**Caenorhabditis elegans dhgd-1 (D-2-hydroxyglutarate dehydrogenase, mitochondrial)**

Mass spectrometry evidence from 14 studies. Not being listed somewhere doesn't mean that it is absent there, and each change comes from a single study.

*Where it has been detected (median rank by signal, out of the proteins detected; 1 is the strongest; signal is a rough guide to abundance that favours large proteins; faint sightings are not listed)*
intestine; #300 of 2100 (1 study)
whole animal; #460 of 5000 (3 studies, 420 to 680)
whole organism; #710 of 5100 (3 studies, 530 to 1200)
whole body; #440 of 1500 (4 studies, 190 to 610)
young adult; #530 of 1100 (1 study)
gonad; #1100 of 2500 (1 study)

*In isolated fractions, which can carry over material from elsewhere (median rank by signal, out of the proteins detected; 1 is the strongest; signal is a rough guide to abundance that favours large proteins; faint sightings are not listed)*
whole animal, insoluble fraction; #490 of 3900 (1 study)

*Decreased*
day 6 vs day 0, wild type — insoluble protein aggregates from Caenorhabditis elegans — 2.7-fold (n=3)
ufd-3 mutant vs wild type — whole Caenorhabditis elegans worms — 1.6-fold (n=3)
Pseudomonas aeruginosa PA14 infection vs E. coli OP50 in wild-type worms — whole adult Caenorhabditis elegans wild-type N2 worms — 2.7-fold (n=5)
Pseudomonas aeruginosa PA14 infection vs E. coli OP50 in npr-8 mutant worms — whole adult Caenorhabditis elegans npr-8 mutant worms — 4-fold (n=5)
200 µg/mL silica nanoparticles vs water mock control — whole 4-day-old adult Caenorhabditis elegans EG1285 unc-47p::GFP GABAergic reporter worms — 1.8-fold (n=6)

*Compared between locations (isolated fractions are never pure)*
gonad vs intestine, single-worm tissue — Caenorhabditis elegans — 8.5-fold lower (n=6)
gonad vs intestine, tissue pooled from five worms — Caenorhabditis elegans — 20-fold lower (n=4)
gonad vs intestine — Caenorhabditis elegans — 23-fold lower (n=3)